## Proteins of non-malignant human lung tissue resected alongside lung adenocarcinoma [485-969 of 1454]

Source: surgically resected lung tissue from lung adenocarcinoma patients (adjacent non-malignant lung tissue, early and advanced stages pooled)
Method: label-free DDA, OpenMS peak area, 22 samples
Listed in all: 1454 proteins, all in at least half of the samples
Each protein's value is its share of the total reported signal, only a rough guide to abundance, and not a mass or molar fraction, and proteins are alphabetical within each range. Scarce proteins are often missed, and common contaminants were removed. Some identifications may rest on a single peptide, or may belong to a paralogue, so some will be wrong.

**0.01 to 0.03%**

| Gene | Protein name |
| --- | --- |
| ACADS | Short-chain specific acyl-CoA dehydrogenase, mitochondrial |
| ACIN1 | Apoptotic chromatin condensation inducer in the nucleus |
| ACLY | ATP-citrate synthase |
| ACO1 | Cytoplasmic aconitate hydratase |
| ACO2 | Aconitate hydratase, mitochondrial |
| ACTBL2 | Beta-actin-like protein 2 |
| ACTR1A | Alpha-centractin |
| ADD1 | Alpha-adducin |
| ADD3 | Gamma-adducin |
| ADPRS | ADP-ribosylhydrolase ARH3 |
| AEBP1 | Adipocyte enhancer-binding protein 1 |
| AFM | Afamin |
| AGRN | Agrin |
| AHCY | Adenosylhomocysteinase |
| AHSP | Alpha-hemoglobin-stabilizing protein |
| AK2 | Adenylate kinase 2, mitochondrial |
| AKAP12 | A-kinase anchor protein 12 |
| AKR1A1 | Aldo-keto reductase family 1 member A1 |
| ALAD | Delta-aminolevulinic acid dehydratase |
| ALDH6A1 | Methylmalonate-semialdehyde/malonate-semialdehyde dehydrogenase [acylating], mitochondrial |
| ALDH9A1 | 4-trimethylaminobutyraldehyde dehydrogenase |
| ALDOC | Fructose-bisphosphate aldolase C |
| ALYREF | THO complex subunit 4 |
| ANXA11 | Annexin A11 |
| AP2A2 | AP-2 complex subunit alpha-2 |
| AP2B1 | AP-2 complex subunit beta |
| AP2S1 | AP-2 complex subunit sigma |
| APEX1 | DNA repair nuclease/redox regulator APEX1 |
| APMAP | Adipocyte plasma membrane-associated protein |
| APRT | Adenine phosphoribosyltransferase |
| AQP1 | Aquaporin-1 |
| ARF6 | ADP-ribosylation factor 6 |
| ARHGAP1 | Rho GTPase-activating protein 1 |
| ARHGAP18 | Rho GTPase-activating protein 18 |
| ARMC5 | Armadillo repeat-containing protein 5 |
| ARPC5 | Actin-related protein 2/3 complex subunit 5 |
| ARRB1 | Beta-arrestin-1 |
| ASL | Argininosuccinate lyase |
| ASPN | Asporin |
| ATIC | Bifunctional purine biosynthesis protein ATIC |
| ATP5PD | ATP synthase peripheral stalk subunit d, mitochondrial |
| ATP5PO | ATP synthase peripheral stalk subunit OSCP, mitochondrial |
| ATP6V1A | V-type proton ATPase catalytic subunit A |
| ATP6V1B2 | V-type proton ATPase subunit B, brain isoform |
| BAG3 | BAG family molecular chaperone regulator 3 |
| BASP1 | Brain acid soluble protein 1 |
| BDH2 | Dehydrogenase/reductase SDR family member 6 |
| BLVRA | Biliverdin reductase A |
| BOLA2 | BolA-like protein 2 |
| BPGM | Bisphosphoglycerate mutase |
| BPIFB1 | BPI fold-containing family B member 1 |
| BRK1 | Protein BRICK1 |
| BZW1 | eIF5-mimic protein 2 |
| C1QB | Complement C1q subcomponent subunit B |
| C1R | Complement C1r subcomponent |
| C1S | Complement C1s subcomponent |
| C4A | Complement C4-A |
| C5 | Complement C5 |
| C8A | Complement component C8 alpha chain |
| CAMK2D | Calcium/calmodulin-dependent protein kinase type II subunit delta |
| CAMP | Cathelicidin antimicrobial peptide |
| CAND1 | Cullin-associated NEDD8-dissociated protein 1 |
| CANX | Calnexin |
| CAPS | Calcyphosin |
| CAPZA2 | F-actin-capping protein subunit alpha-2 |
| CARD16 | Caspase recruitment domain-containing protein 16 |
| CAV1 | Caveolin-1 |
| CCAR2 | Cell cycle and apoptosis regulator protein 2 |
| CCDC50 | Coiled-coil domain-containing protein 50 |
| CCT2 | T-complex protein 1 subunit beta |
| CCT3 | T-complex protein 1 subunit gamma |
| CCT4 | T-complex protein 1 subunit delta |
| CCT5 | T-complex protein 1 subunit epsilon |
| CCT7 | T-complex protein 1 subunit eta |
| CD163 | Scavenger receptor cysteine-rich type 1 protein M130 |
| CD44 | CD44 antigen |
| CD5L | CD5 antigen-like |
| CD74 | HLA class II histocompatibility antigen gamma chain |
| CD99 | CD99 antigen |
| CDC37 | Hsp90 co-chaperone Cdc37 |
| CDKN2AIP | CDKN2A-interacting protein |
| CDV3 | Protein CDV3 homolog |
| CFI | Complement factor I |
| CGN | Cingulin |
| CIRBP | Cold-inducible RNA-binding protein |
| CKAP4 | Cytoskeleton-associated protein 4 |
| CKB | Creatine kinase B-type |
| CLEC3B | Tetranectin |
| CLIC2 | Chloride intracellular channel protein 2 |
| CLIC3 | Chloride intracellular channel protein 3 |
| CLIC4 | Chloride intracellular channel protein 4 |
| CLIP2 | CAP-Gly domain-containing linker protein 2 |
| CMPK1 | UMP-CMP kinase |
| CNN3 | Calponin-3 |
| COL12A1 | Collagen alpha-1(XII) chain |
| COL18A1 | Collagen alpha-1(XVIII) chain |
| COL4A2 | Collagen alpha-2(IV) chain |
| COL7A1 | Collagen alpha-1(VII) chain |
| COMT | Catechol O-methyltransferase |
| COPA | Coatomer subunit alpha |
| COPB2 | Coatomer subunit beta' |
| COPG1 | Coatomer subunit gamma-1 |
| COPS6 | COP9 signalosome complex subunit 6 |
| CORO1A | Coronin-1A |
| CORO1B | Coronin-1B |
| CORO1C | Coronin-1C |
| COX5A | Cytochrome c oxidase subunit 5A, mitochondrial |
| COX7A2 | Cytochrome c oxidase subunit 7A2, mitochondrial |
| CPNE3 | Copine-3 |
| CPPED1 | Serine/threonine-protein phosphatase CPPED1 |
| CPVL | Probable serine carboxypeptidase CPVL |
| CRK | Adapter molecule crk |
| CRYAB | Alpha-crystallin B chain |
| CRYZ | Quinone oxidoreductase |
| CS | Citrate synthase, mitochondrial |
| CTNNA1 | Catenin alpha-1 |
| CTNNB1 | Catenin beta-1 |
| CTNND1 | Catenin delta-1 |
| CTSC | Dipeptidyl peptidase 1 |
| CTSZ | Cathepsin Z |
| CTTN | Src substrate cortactin |
| CZIB | CXXC motif containing zinc binding protein |
| DBN1 | Drebrin |
| DBNL | Drebrin-like protein |
| DCTN1 | Dynactin subunit 1 |
| DCTN2 | Dynactin subunit 2 |
| DDAH1 | N(G),N(G)-dimethylarginine dimethylaminohydrolase 1 |
| DDB1 | DNA damage-binding protein 1 |
| DDOST | Dolichyl-diphosphooligosaccharide--protein glycosyltransferase 48 kDa subunit |
| DDX39B | Spliceosome RNA helicase DDX39B |
| DDX5 | Probable ATP-dependent RNA helicase DDX5 |
| DECR1 | 2,4-dienoyl-CoA reductase [(3E)-enoyl-CoA-producing], mitochondrial |
| DEFA4 | Defensin alpha 4 |
| DKC1 | H/ACA ribonucleoprotein complex subunit DKC1 |
| DLD | Dihydrolipoyl dehydrogenase, mitochondrial |
| DLST | Dihydrolipoyllysine-residue succinyltransferase component of 2-oxoglutarate dehydrogenase complex, mitochondrial |
| DMBT1 | Scavenger receptor cysteine-rich domain-containing protein DMBT1 |
| DPP3 | Dipeptidyl peptidase 3 |
| DPP7 | Dipeptidyl peptidase 2 |
| DST | Dystonin |
| DUSP3 | Dual specificity protein phosphatase 3 |
| DYNC1I2 | Cytoplasmic dynein 1 intermediate chain 2 |
| DYNLRB1 | Dynein light chain roadblock-type 1 |
| ECHS1 | Enoyl-CoA hydratase, mitochondrial |
| EFHD2 | EF-hand domain-containing protein D2 |
| EHD1 | EH domain-containing protein 1 |
| EHD4 | EH domain-containing protein 4 |
| EIF2S1 | Eukaryotic translation initiation factor 2 subunit 1 |
| EIF3B | Eukaryotic translation initiation factor 3 subunit B |
| EIF3E | Eukaryotic translation initiation factor 3 subunit E |
| EIF4A1 | Eukaryotic initiation factor 4A-I |
| EIF4A2 | Eukaryotic initiation factor 4A-II |
| EIF4B | Eukaryotic translation initiation factor 4B |
| EIF6 | Eukaryotic translation initiation factor 6 |
| ELAVL1 | ELAV-like protein 1 |
| ELOB | Elongin-B |
| EMILIN1 | EMILIN-1 |
| ENAH | Protein enabled homolog |
| EPB41 | Protein 4.1 |
| EPB41L2 | Band 4.1-like protein 2 |
| EPB41L5 | Band 4.1-like protein 5 |
| EPB42 | Protein 4.2 |
| EPHX1 | Epoxide hydrolase 1 |
| ERH | Enhancer of rudimentary homolog |
| ERP44 | Endoplasmic reticulum resident protein 44 |
| ESD | S-formylglutathione hydrolase |
| ETFA | Electron transfer flavoprotein subunit alpha, mitochondrial |
| ETFB | Electron transfer flavoprotein subunit beta |
| EVPL | Envoplakin |
| EWSR1 | RNA-binding protein EWS |
| F9 | Coagulation factor IX |
| FAM107B | Protein FAM107B |
| FASN | Fatty acid synthase |
| FDPS | Farnesyl pyrophosphate synthase |
| FERMT2 | Fermitin family homolog 2 |
| FERMT3 | Fermitin family homolog 3 |
| FKBP1A | Peptidyl-prolyl cis-trans isomerase FKBP1A |
| FKBP2 | Peptidyl-prolyl cis-trans isomerase FKBP2 |
| FKBP5 | Peptidyl-prolyl cis-trans isomerase FKBP5 |
| FLOT1 | Flotillin-1 |
| FSCN1 | Fascin |
| FTL | Ferritin light chain |
| FUBP1 | Far upstream element-binding protein 1 |
| FUCA1 | Tissue alpha-L-fucosidase |
| G6PD | Glucose-6-phosphate 1-dehydrogenase |
| GAA | Lysosomal alpha-glucosidase |
| GATD3 | Glutamine amidotransferase-like class 1 domain-containing protein 3, mitochondrial |
| GDI1 | Rab GDP dissociation inhibitor alpha |
| GET3 | ATPase GET3 |
| GFUS | GDP-L-fucose synthase |
| GGCT | Gamma-glutamylcyclotransferase |
| GM2A | Ganglioside GM2 activator |
| GOT2 | Aspartate aminotransferase, mitochondrial |
| GPD1 | Glycerol-3-phosphate dehydrogenase [NAD(+)], cytoplasmic |
| GPD1L | Glycerol-3-phosphate dehydrogenase 1-like protein |
| GPD2 | Glycerol-3-phosphate dehydrogenase, mitochondrial |
| GPX1 | Glutathione peroxidase 1 |
| GSPT1 | Eukaryotic peptide chain release factor GTP-binding subunit ERF3A |
| GSR | Glutathione reductase, mitochondrial |
| GSTK1 | Glutathione S-transferase kappa 1 |
| GSTT1 | Glutathione S-transferase theta-1 |
| H1-4 | Histone H1.4 |
| H2AC21 | Histone H2A type 2-B |
| HADHA | Trifunctional enzyme subunit alpha, mitochondrial |
| HADHB | Trifunctional enzyme subunit beta, mitochondrial |
| HAGH | Hydroxyacylglutathione hydrolase, mitochondrial |
| HCLS1 | Hematopoietic lineage cell-specific protein |
| HEBP1 | Heme-binding protein 1 |
| HEBP2 | Heme-binding protein 2 |
| HEXA | Beta-hexosaminidase subunit alpha |
| HK1 | Hexokinase-1 |
| HLA-DPA1 | HLA class II histocompatibility antigen, DP alpha 1 chain |
| HMBS | Porphobilinogen deaminase |
| HMGB2 | High mobility group protein B2 |
| HNMT | Histamine N-methyltransferase |
| HNRNPA1 | Heterogeneous nuclear ribonucleoprotein A1 |
| HNRNPC | Heterogeneous nuclear ribonucleoproteins C1/C2 |
| HNRNPD | Heterogeneous nuclear ribonucleoprotein D0 |
| HNRNPDL | Heterogeneous nuclear ribonucleoprotein D-like |
| HNRNPF | Heterogeneous nuclear ribonucleoprotein F |
| HNRNPH1 | Heterogeneous nuclear ribonucleoprotein H |
| HNRNPH2 | Heterogeneous nuclear ribonucleoprotein H2 |
| HNRNPL | Heterogeneous nuclear ribonucleoprotein L |
| HNRNPUL2 | Heterogeneous nuclear ribonucleoprotein U-like protein 2 |
| HP1BP3 | Heterochromatin protein 1-binding protein 3 |
| HPCAL1 | Hippocalcin-like protein 1 |
| HSPA4 | Heat shock 70 kDa protein 4 |
| HSPB6 | Heat shock protein beta-6 |
| ICAM1 | Intercellular adhesion molecule 1 |
| IDH1 | Isocitrate dehydrogenase [NADP] cytoplasmic |
| IGF2R | Cation-independent mannose-6-phosphate receptor |
| IGHV4-34 | Immunoglobulin heavy variable 4-34 |
| IGKV4-1 | Immunoglobulin kappa variable 4-1 |
| IGLV1-51 | Immunoglobulin lambda variable 1-51 |
| IGLV3-19 | Immunoglobulin lambda variable 3-19 |
| ILF2 | Interleukin enhancer-binding factor 2 |
| ILF3 | Interleukin enhancer-binding factor 3 |
| IMMT | MICOS complex subunit MIC60 |
| ITGB1 | Integrin beta-1 |
| ITIH3 | Inter-alpha-trypsin inhibitor heavy chain H3 |
| KANK2 | KN motif and ankyrin repeat domain-containing protein 2 |
| KHSRP | Far upstream element-binding protein 2 |
| KTN1 | Kinectin |
| KYNU | Kynureninase |
| LAMA4 | Laminin subunit alpha-4 |
| LAMA5 | Laminin subunit alpha-5 |
| LAMB1 | Laminin subunit beta-1 |
| LAMB2 | Laminin subunit beta-2 |
| LANCL1 | Glutathione S-transferase LANCL1 |
| LGALS3BP | Galectin-3-binding protein |
| LGMN | Legumain |
| LIMCH1 | LIM and calponin homology domains-containing protein 1 |
| LMCD1 | LIM and cysteine-rich domains protein 1 |
| LMO7 | LIM domain only protein 7 |
| LPP | Lipoma-preferred partner |
| LRG1 | Leucine-rich alpha-2-glycoprotein |
| LRP1 | Prolow-density lipoprotein receptor-related protein 1 |
| LRPPRC | Leucine-rich PPR motif-containing protein, mitochondrial |
| LRRFIP1 | Leucine-rich repeat flightless-interacting protein 1 |
| LSM3 | U6 snRNA-associated Sm-like protein LSm3 |
| LSM8 | U6 snRNA-associated Sm-like protein LSm8 |
| MACROH2A1 | Core histone macro-H2A.1 |
| MAOA | Amine oxidase [flavin-containing] A |
| MAPRE1 | Microtubule-associated protein RP/EB family member 1 |
| ME2 | NAD-dependent malic enzyme, mitochondrial |
| MLPH | Melanophilin |
| MMP8 | Neutrophil collagenase |
| MMP9 | Matrix metalloproteinase-9 |
| MMRN2 | Multimerin-2 |
| MPO | Myeloperoxidase |
| MPRIP | Myosin phosphatase Rho-interacting protein |
| MPST | 3-mercaptopyruvate sulfurtransferase |
| MTPN | Myotrophin |
| MUC5B | Mucin-5B |
| MYLK | Myosin light chain kinase, smooth muscle |
| MYOF | Myoferlin |
| NAGK | N-acetyl-D-glucosamine kinase |
| NANS | N-acetylneuraminate-9-phosphate synthase |
| NAP1L1 | Nucleosome assembly protein 1-like 1 |
| NAPRT | Nicotinate phosphoribosyltransferase |
| NARS1 | Asparagine--tRNA ligase, cytoplasmic |
| NASP | Nuclear autoantigenic sperm protein |
| NDRG1 | Protein NDRG1 |
| NDUFS6 | NADH dehydrogenase [ubiquinone] iron-sulfur protein 6, mitochondrial |
| NEDD8 | Ubiquitin-like protein NEDD8 |
| NEXN | Nexilin |
| NHERF1 | Na(+)/H(+) exchange regulatory cofactor NHE-RF1 |
| NHERF2 | Na(+)/H(+) exchange regulatory cofactor NHE-RF2 |
| NID1 | Nidogen-1 |
| NID2 | Nidogen-2 |
| NME1 | Nucleoside diphosphate kinase A |
| NQO1 | NAD(P)H dehydrogenase [quinone] 1 |
| NUCB1 | Nucleobindin-1 |
| NUDC | Nuclear migration protein nudC |
| NUP214 | Nuclear pore complex protein Nup214 |
| NUTF2 | Nuclear transport factor 2 |
| OSTF1 | Osteoclast-stimulating factor 1 |
| OTUB1 | Ubiquitin thioesterase OTUB1 |
| PACSIN2 | Protein kinase C and casein kinase substrate in neurons protein 2 |
| PAFAH1B1 | Platelet-activating factor acetylhydrolase IB subunit beta |
| PAFAH1B2 | Platelet-activating factor acetylhydrolase IB subunit alpha2 |
| PALLD | Palladin |
| PALM2AKAP2 | PALM2-AKAP2 fusion protein |
| PARVA | Alpha-parvin |
| PCBD1 | Pterin-4-alpha-carbinolamine dehydratase |
| PCBP2 | Poly(rC)-binding protein 2 |
| PCK2 | Phosphoenolpyruvate carboxykinase [GTP], mitochondrial |
| PCMT1 | Protein-L-isoaspartate(D-aspartate) O-methyltransferase |
| PCNP | PEST proteolytic signal-containing nuclear protein |
| PCYOX1 | Prenylcysteine oxidase 1 |
| PDCD6IP | Programmed cell death 6-interacting protein |
| PDHA1 | Pyruvate dehydrogenase E1 component subunit alpha, somatic form, mitochondrial |
| PDLIM1 | PDZ and LIM domain protein 1 |
| PDLIM2 | PDZ and LIM domain protein 2 |
| PDLIM3 | PDZ and LIM domain protein 3 |
| PDLIM5 | PDZ and LIM domain protein 5 |
| PDLIM7 | PDZ and LIM domain protein 7 |
| PDXK | Pyridoxal kinase |
| PFDN2 | Prefoldin subunit 2 |
| PFKL | ATP-dependent 6-phosphofructokinase, liver type |
| PGLS | 6-phosphogluconolactonase |
| PGLYRP2 | N-acetylmuramoyl-L-alanine amidase |
| PGM1 | Phosphoglucomutase-1 |
| PGM2 | Phosphopentomutase |
| PGM5 | Phosphoglucomutase-like protein 5 |
| PHB1 | Prohibitin 1 |
| PHB2 | Prohibitin-2 |
| PHPT1 | 14 kDa phosphohistidine phosphatase |
| PICALM | Phosphatidylinositol-binding clathrin assembly protein |
| PLBD1 | Phospholipase B-like 1 |
| PLD3 | 5'-3' exonuclease PLD3 |
| PML | Protein PML |
| PNP | Purine nucleoside phosphorylase |
| PON1 | Serum paraoxonase/arylesterase 1 |
| PPM1F | Protein phosphatase 1F |
| PPP1R12A | Protein phosphatase 1 regulatory subunit 12A |
| PPP1R14A | Protein phosphatase 1 regulatory subunit 14A |
| PPP2R1A | Serine/threonine-protein phosphatase 2A 65 kDa regulatory subunit A alpha isoform |
| PPP3R1 | Calcineurin subunit B type 1 |
| PPT1 | Palmitoyl-protein thioesterase 1 |
| PRDX4 | Peroxiredoxin-4 |
| PRKAR1A | cAMP-dependent protein kinase type I-alpha regulatory subunit |
| PRKAR2A | cAMP-dependent protein kinase type II-alpha regulatory subunit |
| PRKDC | DNA-dependent protein kinase catalytic subunit |
| PROS1 | Vitamin K-dependent protein S |
| PRPS1 | Ribose-phosphate pyrophosphokinase 1 |
| PSMA1 | Proteasome subunit alpha type-1 |
| PSMA3 | Proteasome subunit alpha type-3 |
| PSMA4 | Proteasome subunit alpha type-4 |
| PSMA6 | Proteasome subunit alpha type-6 |
| PSMA7 | Proteasome subunit alpha type-7 |
| PSMB1 | Proteasome subunit beta type-1 |
| PSMB4 | Proteasome subunit beta type-4 |
| PSMB8 | Proteasome subunit beta type-8 |
| PSMB9 | Proteasome subunit beta type-9 |
| PSMC6 | 26S proteasome regulatory subunit 10B |
| PSMD1 | 26S proteasome non-ATPase regulatory subunit 1 |
| PSMD14 | 26S proteasome non-ATPase regulatory subunit 14 |
| PSMD2 | 26S proteasome non-ATPase regulatory subunit 2 |
| PSMD4 | 26S proteasome non-ATPase regulatory subunit 4 |
| PTBP1 | Polypyrimidine tract-binding protein 1 |
| PTPN6 | Tyrosine-protein phosphatase non-receptor type 6 |
| PURA | Transcriptional activator protein Pur-alpha |
| PYCARD | Apoptosis-associated speck-like protein containing a CARD |
| QARS1 | Glutamine--tRNA ligase |
| RAB10 | Ras-related protein Rab-10 |
| RAB5C | Ras-related protein Rab-5C |
| RAB6A | Ras-related protein Rab-6A |
| RAB7A | Ras-related protein Rab-7a |
| RACK1 | Small ribosomal subunit protein RACK1 |
| RAD23A | UV excision repair protein RAD23 homolog A |
| RALA | Ras-related protein Ral-A |
| RAN | GTP-binding nuclear protein Ran |
| RANBP1 | Ran-specific GTPase-activating protein |
| RBM8A | RNA-binding protein 8A |
| RBP4 | Retinol-binding protein 4 |
| RCN1 | Reticulocalbin-1 |
| RDX | Radixin |
| REEP5 | Receptor expression-enhancing protein 5 |
| RNPEP | Aminopeptidase B |
| RPL10A | Large ribosomal subunit protein uL1 |
| RPL29 | Large ribosomal subunit protein eL29 |
| RPL3 | Large ribosomal subunit protein uL3 |
| RPL30 | Large ribosomal subunit protein eL30 |
| RPL5 | Large ribosomal subunit protein uL18 |
| RPN1 | Dolichyl-diphosphooligosaccharide--protein glycosyltransferase subunit 1 |
| RPS14 | Small ribosomal subunit protein uS11 |
| RPS19 | Small ribosomal subunit protein eS19 |
| RPS2 | Small ribosomal subunit protein uS5 |
| RPS25 | Small ribosomal subunit protein eS25 |
| RPS6 | Small ribosomal subunit protein eS6 |
| RPS7 | Small ribosomal subunit protein eS7 |
| RPS8 | Small ribosomal subunit protein eS8 |
| RPS9 | Small ribosomal subunit protein uS4 |
| RRAS | Ras-related protein R-Ras |
| RSU1 | Ras suppressor protein 1 |
| RTRAF | RNA transcription, translation and transport factor protein |
| SAA4 | Serum amyloid A-4 protein |
| SAMHD1 | Deoxynucleoside triphosphate triphosphohydrolase SAMHD1 |
| SARG | Specifically androgen-regulated gene protein |
| SARNP | SAP domain-containing ribonucleoprotein |
| SCGB1A1 | Uteroglobin |
| SCP2 | Sterol carrier protein 2 |
| SCPEP1 | Retinoid-inducible serine carboxypeptidase |
| SEC61A1 | Protein transport protein Sec61 subunit alpha isoform 1 |
| SELENOF | Selenoprotein F |
| SEPTIN11 | Septin-11 |
| SEPTIN7 | Septin-7 |
| SEPTIN8 | Septin-8 |
| SERPINA4 | Kallistatin |
| SERPINA6 | Corticosteroid-binding globulin |
| SERPINB1 | Leukocyte elastase inhibitor |
| SERPINB6 | Serpin B6 |
| SERPINB9 | Serpin B9 |
| SERPIND1 | Heparin cofactor 2 |
| SERPINF2 | Alpha-2-antiplasmin |
| SERPINH1 | Serpin H1 |
| SF3B3 | Splicing factor 3B subunit 3 |
| SFN | 14-3-3 protein sigma |
| SFPQ | Splicing factor, proline- and glutamine-rich |
| SFTPB | Pulmonary surfactant-associated protein B |
| SFTPD | Pulmonary surfactant-associated protein D |
| SNCA | Alpha-synuclein |
| SNCG | Gamma-synuclein |
| SNRPF | Small nuclear ribonucleoprotein F |
| SNX3 | Sorting nexin-3 |
| SNX5 | Sorting nexin-5 |
| SNX6 | Sorting nexin-6 |
| SORBS1 | Sorbin and SH3 domain-containing protein 1 |
| SPAG9 | C-Jun-amino-terminal kinase-interacting protein 4 |
| SPARC | SPARC |
| SPCS3 | Signal peptidase complex subunit 3 |
| SQOR | Sulfide:quinone oxidoreductase, mitochondrial |
| SRI | Sorcin |
| SRP14 | Signal recognition particle 14 kDa protein |
| SRP9 | Signal recognition particle 9 kDa protein |
| SSR4 | Translocon-associated protein subunit delta |
| STMN1 | Stathmin |
| STOM | Stomatin |
| SUB1 | Activated RNA polymerase II transcriptional coactivator p15 |
| SUMO1 | Small ubiquitin-related modifier 1 |
| SUSD2 | Sushi domain-containing protein 2 |
| SYNCRIP | Heterogeneous nuclear ribonucleoprotein Q |
| TACC1 | Transforming acidic coiled-coil-containing protein 1 |
| TAP1 | Antigen peptide transporter 1 |
| TBCA | Tubulin-specific chaperone A |
| TCP1 | T-complex protein 1 subunit alpha |
| TFG | Protein TFG |
| TGFBI | Transforming growth factor-beta-induced protein ig-h3 |
| THBS1 | Thrombospondin-1 |
| THEMIS2 | Protein THEMIS2 |
| TINAGL1 | Tubulointerstitial nephritis antigen-like |
| TJP2 | Tight junction protein 2 |
| TMED10 | Transmembrane emp24 domain-containing protein 10 |
| TMOD3 | Tropomodulin-3 |
| TNC | Tenascin |
| TNKS1BP1 | 182 kDa tankyrase-1-binding protein |
| TPPP3 | Tubulin polymerization-promoting protein family member 3 |
| TPR | Nucleoprotein TPR |
| TRAPPC3 | Trafficking protein particle complex subunit 3 |
| TRIM28 | Transcription intermediary factor 1-beta |
| TRIOBP | TRIO and F-actin-binding protein |
| TST | Thiosulfate sulfurtransferase |
| TUBA4A | Tubulin alpha-4A chain |
| TUFM | Elongation factor Tu, mitochondrial |
| TXNDC12 | Thioredoxin domain-containing protein 12 |
| TXNDC17 | Thioredoxin domain-containing protein 17 |
| TYMP | Thymidine phosphorylase |
| UBA2 | SUMO-activating enzyme subunit 2 |
| UBE2K | Ubiquitin-conjugating enzyme E2 K |
| UBE2N | Ubiquitin-conjugating enzyme E2 N |
| UBE2V1 | Ubiquitin-conjugating enzyme E2 variant 1 |
| UBXN1 | UBX domain-containing protein 1 |
| UFM1 | Ubiquitin-fold modifier 1 |
| UGP2 | UTP--glucose-1-phosphate uridylyltransferase |
| UQCRC1 | Cytochrome b-c1 complex subunit 1, mitochondrial |
| USO1 | General vesicular transport factor p115 |
| UTRN | Utrophin |
| VAMP8 | Vesicle-associated membrane protein 8 |
| VASP | Vasodilator-stimulated phosphoprotein |
| VPS29 | Vacuolar protein sorting-associated protein 29 |
| VPS35 | Vacuolar protein sorting-associated protein 35 |
| XRCC5 | X-ray repair cross-complementing protein 5 |
| XRCC6 | X-ray repair cross-complementing protein 6 |
| YBX1 | Y-box-binding protein 1 |